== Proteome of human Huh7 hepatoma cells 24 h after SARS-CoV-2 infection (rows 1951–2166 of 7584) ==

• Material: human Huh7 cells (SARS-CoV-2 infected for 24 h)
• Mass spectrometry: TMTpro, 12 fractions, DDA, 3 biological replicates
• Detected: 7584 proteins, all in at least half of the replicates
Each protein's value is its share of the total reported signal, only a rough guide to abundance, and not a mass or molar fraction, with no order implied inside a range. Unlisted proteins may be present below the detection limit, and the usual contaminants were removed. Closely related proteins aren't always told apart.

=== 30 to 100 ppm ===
gene,protein
AATF,Protein AATF
ABHD12,Lysophosphatidylserine lipase ABHD12
AGFG1,Arf-GAP domain and FG repeat-containing protein 1
AGFG2,Arf-GAP domain and FG repeat-containing protein 2
AKAP8,A-kinase anchor protein 8
AKAP8L,A-kinase anchor protein 8-like
ALG2,"Alpha-1,3/1,6-mannosyltransferase ALG2"
AMOT,Angiomotin
AMPD2,AMP deaminase 2
ANKFY1,Rabankyrin-5
ANP32E,Acidic leucine-rich nuclear phosphoprotein 32 family member E
ARF6,ADP-ribosylation factor 6
ARFGAP2,ADP-ribosylation factor GTPase-activating protein 2
ARFGEF2,Brefeldin A-inhibited guanine nucleotide-exchange protein 2
ARFIP1,Arfaptin-1
ARGLU1,Arginine and glutamate-rich protein 1
ARID2,AT-rich interactive domain-containing protein 2
ARMT1,Damage-control phosphatase ARMT1
ASH2L,Set1/Ash2 histone methyltransferase complex subunit ASH2
ATP2C1,Calcium-transporting ATPase type 2C member 1
ATP6V0A1,V-type proton ATPase 116 kDa subunit a 1
ATXN2,Ataxin-2
BCAS2,Pre-mRNA-splicing factor SPF27
BCKDHA,"2-oxoisovalerate dehydrogenase subunit alpha, mitochondrial"
CAMK2D,Calcium/calmodulin-dependent protein kinase type II subunit delta
CAPZA2,F-actin-capping protein subunit alpha-2
CARS1,"Cysteine--tRNA ligase, cytoplasmic"
CAST,Calpastatin
CCDC124,Coiled-coil domain-containing protein 124
CEP170,Centrosomal protein of 170 kDa
CFL2,Cofilin-2
CHAF1A,Chromatin assembly factor 1 subunit A
CHCHD2,Coiled-coil-helix-coiled-coil-helix domain-containing protein 2
CHD1,Chromodomain-helicase-DNA-binding protein 1
CHLSN,Protein cholesin
CHMP2B,Charged multivesicular body protein 2b
CKMT1A,"Creatine kinase U-type, mitochondrial"
CLASP2,CLIP-associating protein 2
CLPTM1L,Lipid scramblase CLPTM1L
COG4,Conserved oligomeric Golgi complex subunit 4
COIL,Coilin
COMT,Catechol O-methyltransferase
COPE,Coatomer subunit epsilon
COPS5,COP9 signalosome complex subunit 5
COX7A2L,"Cytochrome c oxidase subunit 7A2-like, mitochondrial"
CPSF3,Cleavage and polyadenylation specificity factor subunit 3
CRKL,Crk-like protein
CSTF2,Cleavage stimulation factor subunit 2
CTCF,Transcriptional repressor CTCF
CUL4A,Cullin-4A
CWC15,Spliceosome-associated protein CWC15 homolog
CWC22,Pre-mRNA-splicing factor CWC22 homolog
CYB5R1,NADH-cytochrome b5 reductase 1
CZIB,CXXC motif containing zinc binding protein
DAG1,Dystroglycan 1
DBT,"Lipoamide acyltransferase component of branched-chain alpha-keto acid dehydrogenase complex, mitochondrial"
DCTN4,Dynactin subunit 4
DDX55,ATP-dependent RNA helicase DDX55
DFFA,DNA fragmentation factor subunit alpha
DNAJB1,DnaJ homolog subfamily B member 1
DNAJC2,DnaJ homolog subfamily C member 2
DPAGT1,UDP-N-acetylglucosamine--dolichyl-phosphate N-acetylglucosaminephosphotransferase
DPP4,Dipeptidyl peptidase 4
ECE1,Endothelin-converting enzyme 1
EDC3,Enhancer of mRNA-decapping protein 3
EHD1,EH domain-containing protein 1
EIF2AK2,"Interferon-induced, double-stranded RNA-activated protein kinase"
EIF4G3,Eukaryotic translation initiation factor 4 gamma 3
EIF6,Eukaryotic translation initiation factor 6
EMC8,ER membrane protein complex subunit 8
EPHB4,Ephrin type-B receptor 4
ERLEC1,Endoplasmic reticulum lectin 1
EXOC7,Exocyst complex component 7
EXOSC6,Exosome complex component MTR3
EXOSC9,Exosome complex component RRP45
FAHD1,"Oxaloacetate tautomerase FAHD1, mitochondrial"
FAM98B,Protein FAM98B
FARP1,"FERM, ARHGEF and pleckstrin domain-containing protein 1"
FASTKD2,"FAST kinase domain-containing protein 2, mitochondrial"
FKBP9,Peptidyl-prolyl cis-trans isomerase FKBP9
FMR1,Fragile X messenger ribonucleoprotein 1
FUNDC2,FUN14 domain-containing protein 2
G3BP2,Ras GTPase-activating protein-binding protein 2
GGT1,Glutathione hydrolase 1 proenzyme
GMDS,"GDP-mannose 4,6 dehydratase"
GMPPA,Mannose-1-phosphate guanylyltransferase regulatory subunit alpha
GNA13,Guanine nucleotide-binding protein subunit alpha-13
GNAI3,Guanine nucleotide-binding protein G(i) subunit alpha-3
GNL3L,Guanine nucleotide-binding protein-like 3-like protein
GNPTAB,N-acetylglucosamine-1-phosphotransferase subunits alpha/beta
GOLIM4,Golgi integral membrane protein 4
GOLM1,Golgi membrane protein 1
GOSR1,Golgi SNAP receptor complex member 1
GPT2,Alanine aminotransferase 2
H3C15,Histone H3.2
HEBP1,Heme-binding protein 1
HGS,Hepatocyte growth factor-regulated tyrosine kinase substrate
HMOX2,Heme oxygenase 2
HNMT,Histamine N-methyltransferase
HSD17B2,17-beta-hydroxysteroid dehydrogenase type 2
HSDL1,Inactive hydroxysteroid dehydrogenase-like protein 1
HTT,Huntingtin
ILK,Scaffold protein ILK
ISCU,Iron-sulfur cluster assembly enzyme ISCU
IST1,IST1 homolog
KMT2D,Histone-lysine N-methyltransferase 2D
KPNA3,Importin subunit alpha-4
LAMP1,Lysosome-associated membrane glycoprotein 1
LIG1,DNA ligase 1
LIMS1,LIM and senescent cell antigen-like-containing domain protein 1
LMF2,Lipase maturation factor 2
LSM2,U6 snRNA-associated Sm-like protein LSm2
LSM4,U6 snRNA-associated Sm-like protein LSm4
MAK16,Protein MAK16 homolog
MCAT,"Malonyl-CoA-acyl carrier protein transacylase, mitochondrial"
MPRIP,Myosin phosphatase Rho-interacting protein
MRPL4,Large ribosomal subunit protein uL4m
MRPL58,Large ribosomal subunit protein mL62
MTOR,Serine/threonine-protein kinase mTOR
MVD,Diphosphomevalonate decarboxylase
MVK,Mevalonate kinase
NARS2,Asparaginyl-tRNA synthetase
NCOR1,Nuclear receptor corepressor 1
NCSTN,Nicastrin
NDUFB3,NADH dehydrogenase [ubiquinone] 1 beta subcomplex subunit 3
NDUFB6,NADH dehydrogenase [ubiquinone] 1 beta subcomplex subunit 6
NDUFC2,NADH dehydrogenase [ubiquinone] 1 subunit C2
NDUFS6,"NADH dehydrogenase [ubiquinone] iron-sulfur protein 6, mitochondrial"
NDUFV2,"NADH dehydrogenase [ubiquinone] flavoprotein 2, mitochondrial"
NEDD8,Ubiquitin-like protein NEDD8
NMD3,60S ribosomal export protein NMD3
NOL7,U3 small nucleolar RNA-associated protein NOL7
NPC1,NPC intracellular cholesterol transporter 1
NSD3,Histone-lysine N-methyltransferase NSD3
NUCB2,Nucleobindin-2
NUP58,Nucleoporin p58/p45
OSTC,Oligosaccharyltransferase complex subunit OSTC
P4HA2,Prolyl 4-hydroxylase subunit alpha-2
PAPOLA,Poly(A) polymerase alpha
PBXIP1,Pre-B-cell leukemia transcription factor-interacting protein 1
PCYT2,Ethanolamine-phosphate cytidylyltransferase
PDCD6,Programmed cell death protein 6
PEPD,Xaa-Pro dipeptidase
PEX14,Peroxisomal membrane protein PEX14
PGLS,6-phosphogluconolactonase
PGP,Glycerol-3-phosphate phosphatase
PKP2,Plakophilin-2
POLA1,DNA polymerase alpha catalytic subunit
POLR2E,"DNA-directed RNA polymerases I, II, and III subunit RPABC1"
POLR3B,DNA-directed RNA polymerase III subunit RPC2
PPIH,Peptidyl-prolyl cis-trans isomerase H
PPP6R3,Serine/threonine-protein phosphatase 6 regulatory subunit 3
PRPS1,Ribose-phosphate pyrophosphokinase 1
PRPSAP2,Phosphoribosyl pyrophosphate synthase-associated protein 2
PSME4,Proteasome activator complex subunit 4
PUS7,Pseudouridylate synthase 7 homolog
QRSL1,"Glutamyl-tRNA(Gln) amidotransferase subunit A, mitochondrial"
QSOX2,Sulfhydryl oxidase 2
RAB13,Ras-related protein Rab-13
RBM19,Probable RNA-binding protein 19
RBM6,RNA-binding protein 6
RTF1,RNA polymerase-associated protein RTF1 homolog
SC5D,Lathosterol oxidase
SCAMP3,Secretory carrier-associated membrane protein 3
SDC1,Syndecan-1
SEL1L,Protein sel-1 homolog 1
SH3GL1,Endophilin-A2
SHTN1,Shootin-1
SKP1,S-phase kinase-associated protein 1
SLC25A24,Mitochondrial adenyl nucleotide antiporter SLC25A24
SLC27A4,Long-chain fatty acid transport protein 4
SMARCD1,SWI/SNF-related matrix-associated actin-dependent regulator of chromatin subfamily D member 1
SMARCE1,SWI/SNF-related matrix-associated actin-dependent regulator of chromatin subfamily E member 1
SNRPC,U1 small nuclear ribonucleoprotein C
SNX6,Sorting nexin-6
SPR,Sepiapterin reductase
SPTBN2,"Spectrin beta chain, non-erythrocytic 2"
SRCAP,Helicase SRCAP
SRFBP1,Serum response factor-binding protein 1
SRSF11,Serine/arginine-rich splicing factor 11
STRN3,Striatin-3
STX12,Syntaxin-12
STX5,Syntaxin-5
SUMF2,Inactive C-alpha-formylglycine-generating enzyme 2
TES,Testin
TMA16,Translation machinery-associated protein 16
TMEM126A,Transmembrane protein 126A
TMEM192,Transmembrane protein 192
TMTC3,Protein O-mannosyl-transferase TMTC3
TOR1AIP2,Torsin-1A-interacting protein 2
TPM4,Tropomyosin alpha-4 chain
TRIM24,Transcription intermediary factor 1-alpha
TRIR,Telomerase RNA component interacting RNase
TRMT6,tRNA (adenine(58)-N(1))-methyltransferase non-catalytic subunit TRM6
TSN,Translin
TUBA1C,Tubulin alpha-1C chain
TUBB6,Tubulin beta-6 chain
TUBGCP2,Gamma-tubulin complex component 2
TXLNG,Gamma-taxilin
UAP1,UDP-N-acetylhexosamine pyrophosphorylase
UBE4B,Ubiquitin conjugation factor E4 B
UQCR10,Cytochrome b-c1 complex subunit 9
URB1,Nucleolar pre-ribosomal-associated protein 1
UROD,Uroporphyrinogen decarboxylase
VAMP3,Vesicle-associated membrane protein 3
VAMP7,Vesicle-associated membrane protein 7
VIRMA,Protein virilizer homolog
VSNL1,Visinin-like protein 1
WDR11,WD repeat-containing protein 11
WDR18,WD repeat-containing protein 18
WIZ,Protein Wiz
XPC,DNA repair protein complementing XP-C cells
YEATS2,YEATS domain-containing protein 2
ZC3H13,Zinc finger CCCH domain-containing protein 13
ZMYM3,Zinc finger MYM-type protein 3
ZMYM4,Zinc finger MYM-type protein 4